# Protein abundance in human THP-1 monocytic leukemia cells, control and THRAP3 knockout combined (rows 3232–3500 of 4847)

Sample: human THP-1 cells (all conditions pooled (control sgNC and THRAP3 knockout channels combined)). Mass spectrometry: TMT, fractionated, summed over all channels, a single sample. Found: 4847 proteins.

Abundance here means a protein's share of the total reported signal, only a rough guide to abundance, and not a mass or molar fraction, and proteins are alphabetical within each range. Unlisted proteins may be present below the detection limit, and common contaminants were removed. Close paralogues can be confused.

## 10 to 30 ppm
A0A140VJZ4 (Ubiquitin carboxyl-terminal hydrolase)
A0A140VK14 (glutamate dehydrogenase)
A0A1W2PP11 (Peptidase S54 rhomboid domain-containing protein)
A8K4A2 (cDNA FLJ76153, highly similar to Homo sapiens potassium channel tetramerisation domain containing 18 (KCTD18), mRNA)
A8K4M5 (Cyclin-T1)
A8K544 (cDNA FLJ76820)
A8K6K2 (cDNA FLJ75877, highly similar to Homo sapiens 5'-nucleotidase, cytosolic II (NT5C2), mRNA)
A8K6Y2 (Serine/threonine-protein phosphatase 2A 56 kDa regulatory subunit)
A8K7A1 (RNA helicase)
A8K8N5 (cDNA FLJ76940, highly similar to Homo sapiens ubiquitin specific peptidase 8 (USP8), mRNA)
A8K8Y8 (cDNA FLJ77796, highly similar to Homo sapiens evolutionarily conserved G-patch domain containing protein mRNA)
A8K942 (cDNA FLJ76454, highly similar to Homo sapiens ring finger protein 184 (RNF184), mRNA)
AAR2 (Protein AAR2 homolog) [A0A7P0T8J7]
AARSD1 (Alanyl-tRNA synthetase domain containing 1) [L7N2F4]
ACADSB (Acyl-CoA dehydrogenase short/branched chain isoform 1) [A0A0S2Z3P9]
AGPAT5 (AGPAT5 protein) [Q6NUM7]
AKAP7 (A-kinase anchor protein 7 isoform gamma) [Q9P0M2]
ANO10 (Anoctamin-10) [Q9NW15]
ARFGAP1 (ADP-ribosylation factor GTPase-activating protein 1) [Q8N6T3]
ARHGAP11A (Rho GTPase-activating protein 11A) [Q6P4F7]
ARL1 (ADP ribosylation factor like GTPase 1) [F8VYN9]
ARL6IP4 (ADP-ribosylation factor-like protein 6-interacting protein 4) [F8WCT1]
ARMC6 (Armadillo repeat-containing protein 6) [Q6NXE6]
ASF1B (ASF1 anti-silencing function 1 homolog B (S. cerevisiae), isoform CRA_a) [A0A024R7G4]
ATL2 (Atlastin-2) [Q8NHH9]
ATM (Serine-protein kinase ATM) [Q13315]
ATP13A3 (Polyamine-transporting ATPase 13A3) [A0A2R8YDN7]
ATP5MF-PTCD1 (ATP5MF-PTCD1 readthrough) [G3V325]
B0FTY2 (NudC-like protein)
B2R6J3 (cDNA, FLJ92974, highly similar to Homo sapiens methylmalonic aciduria (cobalamin deficiency) type B(MMAB), mRNA)
B2R823 (cDNA, FLJ93703, highly similar to Homo sapiens putatative 28 kDa protein (LOC56902), mRNA)
B2RAJ6 (non-specific serine/threonine protein kinase)
B2RD19 (protein-ribulosamine 3-kinase)
B2RDG4 (Pumilio homolog 3)
B3GALNT2 (Hexosyltransferase) [A0A6Q8PG34]
B3GALT6 (Beta-1,3-galactosyltransferase 6) [Q96L58]
B3KM58 (glutaminase)
B3KNK4 (Phosphatidate cytidylyltransferase)
B3KQT0 (Gamma-secretase subunit APH-1)
B3KRG8 (Lipase)
B3KRI8 (cDNA FLJ34373 fis, clone FEBRA2017333, highly similar to Dual specificity protein kinase CLK3)
B3KTC8 (cDNA FLJ38074 fis, clone CTONG2015804, highly similar to Homo sapiens UDP-N-acteylglucosamine pyrophosphorylase 1-like 1 (UAP1L1), mRNA)
B3KWX6 (cDNA FLJ44127 fis, clone THYMU2006420, highly similar to Mortality factor 4-like protein 2)
B3KXK2 (cDNA FLJ45586 fis, clone BRTHA3014000, highly similar to Transcriptional-regulating factor 1)
B4DIK4 (Alpha-mannosidase)
B4DKA9 (cDNA FLJ61306, weakly similar to Serine/threonine-protein phosphatase 4 regulatory subunit 3)
B4DQD2 (cDNA FLJ52935, highly similar to CMRF35-like-molecule 1)
B4DSN4 (cDNA FLJ55590, highly similar to JmjC domain-containing histone demethylation protein 1B)
B4DW58 (cDNA FLJ61429, highly similar to Ena/VASP-like protein)
B4DXL5 (Replication termination factor 2)
B4DZG2 (cDNA FLJ56521, highly similar to Homo sapiens transcription termination factor, RNA polymerase I (TTF1), mRNA)
B7Z322 (cDNA FLJ52146, highly similar to Grancalcin)
B7Z5U4 (Kinesin-like protein)
BAP1 (Ubiquitin carboxyl-terminal hydrolase) [A0A024R305]
BARD1 (BRCA1 associated RING domain 1) [A0AVN2]
BRD9 (Bromodomain-containing protein 9) [Q9H8M2]
BTBD14B (BTB (POZ) domain containing 14B, isoform CRA_a) [A0A024R7E0]
BYSL (Bystin) [Q13895]
C1orf27 (Protein odr-4 homolog) [A0A024R973]
CC2D1A (Coiled-coil and C2 domain-containing protein 1A) [Q6P1N0]
CCDC86 (Coiled-coil domain-containing protein 86) [Q9H6F5]
CD2AP (CD2-associated protein) [Q9Y5K6]
CDC16 (Cell division cycle protein 16 homolog) [Q13042]
CDK5 (Cyclin-dependent kinase 5) [Q00535]
CDK7 (Cyclin-dependent kinase 7) [D6R9G1]
CGGBP1 (CGG triplet repeat binding protein 1) [C9JUJ0]
CHEK1 (Serine/threonine-protein kinase Chk1) [O14757]
CHMP5 (Charged multivesicular body protein 5) [Q9NZZ3]
CHST11 (Carbohydrate sulfotransferase 11) [Q9NPF2]
CKAP2 (Cytoskeleton associated protein 2) [B2RMQ4]
CLASP1 (Cytoplasmic linker associated protein 1) [A0A8V8TRF6]
CLYBL (Citramalyl-CoA lyase, mitochondrial) [Q8N0X4]
CMSS1 (Cms1 ribosomal small subunit homolog) [C9J384]
CNOT3 (CCR4-NOT transcription complex, subunit 3, isoform CRA_a) [A0A024R4R3]
COPE (Coatomer subunit epsilon) [O14579]
COX20 (Cytochrome c oxidase assembly protein COX20, mitochondrial) [Q5RI15]
CPOX (Oxygen-dependent coproporphyrinogen-III oxidase, mitochondrial) [P36551]
CSNK1G1 (non-specific serine/threonine protein kinase) [A0A0U1RQY7]
CTNNA1 (Catenin (Cadherin-associated protein), alpha 1, 102kDa, isoform CRA_b) [A0A384MDY0]
CTSH (Pro-cathepsin H) [P09668]
CYCS (Cytochrome c) [C9JFR7]
CYP2S1 (Cytochrome P450 2S1) [Q96SQ9]
D7RF68 (AGTRAP-BRAF fusion protein)
DBN1 (Drebrin A) [A0A2Z6ATB6]
DGAT1 (Diacylglycerol O-acyltransferase 1) [O75907]
DKFZp586L2318 (cDNA FLJ16170 fis, clone BRHIP2003062, moderately similar to Ubiquitin-conjugating enzyme E2 G2) [Q8NDD5]
DKFZp686E1893 (Uncharacterized protein DKFZp686E1893) [Q5HYL4]
E4F1 (E4F transcription factor 1) [H3BSL4]
ECHDC2 (Enoyl-CoA hydratase domain-containing protein 2, mitochondrial) [Q86YB7]
EI24 (Etoposide-induced protein 2.4 homolog) [O14681]
EIF3M (Eukaryotic translation initiation factor 3 subunit M) [Q7L2H7]
ELF2 (E74-like factor 2 (Ets domain transcription factor), isoform CRA_b) [B7Z720]
ELP3 (Elongator complex protein 3) [Q9H9T3]
EMC4 (ER membrane protein complex subunit 4) [H0YLP8]
FADS1 (Acyl-CoA (8-3)-desaturase) [O60427]
FAM120B (Constitutive coactivator of peroxisome proliferator-activated receptor gamma) [F5GY05]
FAM98A (Family with sequence similarity 98, member A) [I6L9E8]
FASTKD1 (FAST kinase domain-containing protein 1, mitochondrial) [Q53R41]
FDXR (NADPH:adrenodoxin oxidoreductase, mitochondrial) [A0A0A0MT64]
FKBP15 (peptidylprolyl isomerase) [A0A8I5KX71]
FOXP1 (Forkhead box P1) [A0A3B3IST0]
FRYL (Protein furry homolog-like) [O94915]
FTL (Ferritin) [Q6S4P3]
FUT4 (Alpha-(1,3)-fucosyltransferase 4) [P22083]
GABPA (GA binding protein transcription factor, alpha subunit 60kDa) [Q8IYS3]
GalNAc-T10 (Polypeptide N-acetylgalactosaminyltransferase) [Q58A70]
GDI1 (Rab GDP dissociation inhibitor) [A0A0S2Z3X8]
GIT2 (ARF GTPase-activating protein GIT2) [Q14161]
GLMN (Glomulin) [Q92990]
GNE (UDP-N-acetylglucosamine-2-epimerase / N-acetylmannosamine kinase) [Q6QNY5]
GOLGA7 (Golgin A7) [A0A8Q3SHJ7]
GSE1 (Genetic suppressor element 1) [Q14687]
GSK3B ([tau protein] kinase) [A0A7I2YQK0]
GTPBP10 (GTP-binding protein 10) [A4D1E9]
GUF1 (Translation factor GUF1, mitochondrial) [Q8N442]
GYG1 (Glycogenin-1) [P46976]
hCG_1991559 (HCG1991559, isoform CRA_f) [A0A024R8X1]
hCG_2025883 (Ubiquinone biosynthesis protein) [A0A024R6U3]
HEL-S-304 (6-phosphogluconolactonase) [A0A0K0K1K7]
HEL-S-5 (N-acyl-aliphatic-L-amino acid amidohydrolase) [V9HWA0]
HEL37 (1-phosphatidylinositol-3-phosphate 5-kinase) [V9HWG4]
HELLS (Lymphoid-specific helicase) [Q9NRZ9]
HERC4 (Hect domain and RLD 4, isoform CRA_b) [A0A024QZN8]
HLA-F (HLA class I histocompatibility antigen, alpha chain F) [P30511]
HNMT (Histamine N-methyltransferase) [P50135]
HSPA4L (Heat shock protein family A (Hsp70) member 4 like) [E9PDE8]
IKBKG (Inhibitor of kappa light polypeptide gene enhancer in B-cells, kinase gamma, isoform CRA_b) [D3DWY1]
IRF9 (Interferon regulatory factor 9) [A0A8V8TMP0]
ISG20L2 (Interferon-stimulated 20 kDa exonuclease-like 2) [Q9H9L3]
JAGN1 (Protein jagunal homolog 1) [Q8N5M9]
KIF13B (Kinesin-like protein KIF13B) [Q9NQT8]
LIN54 (Protein lin-54 homolog) [Q6MZP7]
LPCAT4 (Lysophospholipid acyltransferase LPCAT4) [Q643R3]
LYPLAL1 (Lysophospholipase-like protein 1) [Q5VWZ2]
MANF (Mesencephalic astrocyte-derived neurotrophic factor) [P55145]
MAP1B (Microtubule-associated protein 1B, isoform CRA_b) [A0A024RAM4]
MAPK9 (Stress-activated protein kinase JNK) [D7R527]
MARCHF6 (E3 ubiquitin-protein ligase MARCHF6) [O60337]
MAVS (Mitochondrial antiviral-signaling protein) [Q7Z434]
MBD2 (Methyl-CpG-binding domain protein 2) [Q9UBB5]
MED24 (Mediator of RNA polymerase II transcription subunit 24) [F5GY88]
MOB1B (MOB kinase activator 1B) [Q7L9L4]
MRPL11 (Large ribosomal subunit protein uL11m) [Q9Y3B7]
MRPL18 (Mitochondrial ribosomal protein L18, isoform CRA_b) [A8K9D2]
MRPL20 (Large ribosomal subunit protein bL20m) [Q9BYC9]
MRPL27 (Mitochondrial ribosomal protein L27) [D6RAN8]
MRPL47 (Large ribosomal subunit protein uL29m) [Q9HD33]
MRPL53 (Large ribosomal subunit protein mL53) [Q96EL3]
MRPS15 (Small ribosomal subunit protein uS15m) [P82914]
MRPS24 (Small ribosomal subunit protein uS3m) [Q96EL2]
MRPS25 (Mitochondrial ribosomal protein S25) [A0A8Q3SHU8]
MTFR2 (Mitochondrial fission regulator 2) [Q6P444]
MTX1 (Metaxin-1) [Q13505]
NAAA (N-acylethanolamine-hydrolyzing acid amidase) [Q02083]
NCF2 (Neutrophil cytosolic factor 2 (65kDa, chronic granulomatous disease, autosomal 2), isoform CRA_a) [A0A024R936]
NDUFA7 (NADH dehydrogenase [ubiquinone] 1 alpha subcomplex subunit 7) [Q6IB89]
NDUFB5 (NADH dehydrogenase [ubiquinone] 1 beta subcomplex subunit 5, mitochondrial) [O43674]
NENF (Neudesin) [Q9UMX5]
NMD3 (60S ribosomal export protein NMD3) [Q96D46]
NME4 (Nucleoside diphosphate kinase) [Q4TT34]
NOSIP (Nitric oxide synthase-interacting protein) [A0A075B6F9]
NQO1 (NAD(P)H quinone dehydrogenase 1) [B4DLR8]
NSMCE2 (E3 SUMO-protein ligase NSE2) [E5RFJ1]
NT5C3A (5'-nucleotidase) [X6RM59]
NUMB (Numb homolog (Drosophila), isoform CRA_f) [A0A024R681]
OGFR (Opioid growth factor receptor) [Q9NZT2]
ORC2L (Origin recognition complex subunit 2) [A0A024R411]
PARVG (Parvin, gamma, isoform CRA_b) [A0A024R4U4]
PDCD5 (Programmed cell death protein 5) [O14737]
PEX3 (Peroxisomal biogenesis factor 3) [P56589]
PGP (Glycerol-3-phosphate phosphatase) [A6NDG6]
PHF21A (PHD finger protein 21A) [Q96BD5]
PHRF1 (PHD and ring finger domains 1) [F8WEF5]
PIK3C3 (Phosphatidylinositol 3-kinase catalytic subunit type 3) [A8MYT4]
PIR (Pirin (Iron-binding nuclear protein), isoform CRA_a) [A0A024RBX6]
PITPNA (Phosphatidylinositol transfer protein alpha isoform) [Q00169]
PMM2 (Phosphomannomutase 2) [O15305]
POGLUT3 (Protein O-glucosyltransferase 3) [Q7Z4H8]
POMK (Protein O-mannose kinase) [A0A6Q8PFG8]
PRKAR2B (Protein kinase, cAMP-dependent, regulatory, type II, beta) [Q6DHZ2]
PRPF39 (Pre-mRNA-processing factor 39) [Q86UA1]
PRPS1 (Phosphoribosyl pyrophosphate synthetase 1) [B1ALA9]
PSMB5 (Proteasome subunit beta type-5) [P28074]
PSME4 (Proteasome activator complex subunit 4) [Q14997]
PSMG2 (Proteasome assembly chaperone 2) [K7ENR6]
PTN2 (Tyrosine-protein phosphatase non-receptor type) [A8K3N4]
PTPMT1 (Phosphatidylglycerophosphatase and protein-tyrosine phosphatase 1) [Q8WUK0]
PTPN11 (Tyrosine-protein phosphatase non-receptor type 11) [Q06124]
Q53FB7 (Thymidylate synthase)
Q5U086 (Serine/threonine-protein phosphatase)
Q71US4 (eIF-2B-delta-like protein)
Q96HN5 (Nuclear mitotic apparatus protein 1)
RBCK1 (RanBP-type and C3HC4-type zinc finger-containing protein 1) [A0A8V8TMQ4]
RBM47 (RNA-binding protein 47) [A0AV96]
RDX (Radixin) [A0A2R8Y5S7]
RFXANK (RFXANK protein) [Q6IB23]
RFXAP (Regulatory factor X-associated protein) [O00287]
RNASE2 (Non-secretory ribonuclease) [P10153]
RNASEL (2-5A-dependent ribonuclease) [Q05823]
RNF169 (E3 ubiquitin-protein ligase RNF169) [Q8NCN4]
RNF31 (E3 ubiquitin-protein ligase RNF31) [Q96EP0]
RPP30 (Ribonuclease P protein subunit p30) [P78346]
RRAS (Ras-related protein R-Ras) [P10301]
RSRC1 (Arginine and serine rich coiled-coil 1) [C9JVB3]
RSU1 (Ras suppressor protein 1) [Q15404]
RTN2 (Reticulon-2) [O75298]
SBF1 (SET binding factor 1) [A0A8I5KU87]
SCFD2 (Sec1 family domain-containing protein 2) [Q8WU76]
SCYL1 (N-terminal kinase-like protein) [Q96KG9]
SEC22A (Vesicle-trafficking protein SEC22a) [Q96IW7]
SELENOF (Selenoprotein F) [O60613]
SELENON (Selenoprotein N) [Q9NZV5]
SERINC1 (Serine incorporator 1) [Q9NRX5]
SFXN4 (Sideroflexin-4) [Q6P4A7]
SIL1 (Nucleotide exchange factor SIL1) [Q9H173]
SIRT6 (NAD-dependent protein deacylase sirtuin-6) [Q8N6T7]
SLC30A1 (Proton-coupled zinc antiporter SLC30A1) [Q9Y6M5]
SLC35E1 (Solute carrier family 35, member E1, isoform CRA_c) [A0A024R7G7]
SLC38A5 (Solute carrier family 38, member 5, isoform CRA_a) [A0A024QYY0]
SLK (STE20-like serine/threonine-protein kinase) [Q9H2G2]
SMAD2 (Mothers against decapentaplegic homolog 2) [Q15796]
SMAP (Small acidic protein) [O00193]
SMARCAL1 (SWI/SNF-related matrix-associated actin-dependent regulator of chromatin subfamily A-like protein 1) [Q9NZC9]
SMN1 (Survival motor neuron protein) [Q16637]
SP140L (SP140 nuclear body protein like) [H7BYP4]
SP3 (Transcription factor Sp3) [Q02447]
SQLE (Squalene monooxygenase) [Q14534]
SRP19 (Signal recognition particle 19 kDa protein) [A0A087WYR0]
STAT6 (Signal transducer and activator of transcription) [A0A1W2PNW1]
STX5 (Syntaxin-5) [Q13190]
SUPT4H1 (Transcription elongation factor SPT4) [P63272]
TACO1 (Translational activator of cytochrome c oxidase I) [A0A804HJB7]
TAOK1 (TAO kinase 1, isoform CRA_a) [A0A024QZ70]
TASOR2 (Transcription activation suppressor family member 2) [A0A2R8YH03]
TAX1BP1 (Tax1-binding protein 1) [Q86VP1]
TBC1D10B (TBC1 domain family member 10B) [Q4KMP7]
TBCA (Tubulin-specific chaperone A) [Q6FGD7]
TBCC (Tubulin-specific chaperone C) [Q15814]
TIMM8A (Mitochondrial import inner membrane translocase subunit Tim8 A) [O60220]
TIMP1 (Metalloproteinase inhibitor 1) [P01033]
TK1 (Thymidine kinase, cytosolic) [P04183]
TMA16 (Translation machinery-associated protein 16) [H0Y9X1]
TMED1 (Transmembrane emp24 domain-containing protein 1) [Q13445]
TMEM106B (Transmembrane protein 106B) [A0A994J4C4]
TMEM160 (Transmembrane protein 160) [Q9NX00]
TMEM97 (Sigma intracellular receptor 2) [Q5BJF2]
TNS3 (Tensin 3) [C9JHU5]
TRIM11 (E3 ubiquitin-protein ligase TRIM11) [Q96F44]
TSN (Translin) [Q15631]
UBA3 (NEDD8-activating enzyme E1 catalytic subunit) [Q8TBC4]
UBE2E1 (Ubiquitin conjugating enzyme E2 E1) [C9J2P0]
UBE2I (Ubiquitin conjugating enzyme E2 I) [H3BPC4]
UBE3A (Ubiquitin-protein ligase E3A) [A0A6Q8PHE5]
UBE3C (Ubiquitin-protein ligase E3C) [Q15386]
URLC1 (PHD finger protein 20-like protein 1) [A0A0A8K9A6]
USP3 (Ubiquitin carboxyl-terminal hydrolase 3) [Q9Y6I4]
USP48 (ubiquitinyl hydrolase 1) [B7ZKS3]
VPS25 (Vacuolar protein-sorting-associated protein 25) [Q9BRG1]
VRK3 (Serine/threonine-protein kinase VRK3) [Q8IV63]
VWA8 (von Willebrand factor A domain-containing protein 8) [A3KMH1]
WDFY2 (WD repeat and FYVE domain containing 2) [A0A087WZX3]
WDR74 (WD repeat-containing protein 74) [Q6RFH5]
ZBTB7A (Zinc finger and BTB domain-containing protein 7A) [O95365]
ZC3H8 (Zinc finger CCCH domain-containing protein 8) [Q8N5P1]
ZC3HDC1 (Poly (ADP-ribose) polymerase family, member 12, isoform CRA_b) [A4D1T0]
ZMYND11 (Zinc finger MYND-type containing 11) [A0A994J4C0]
ZNF24 (Zinc finger protein 24 (KOX 17), isoform CRA_b) [A0A024RC47]
ZNF281 (Zinc finger protein 281) [Q9Y2X9]
ZNF384 (Zinc finger protein 384, isoform CRA_a) [D3DUR9]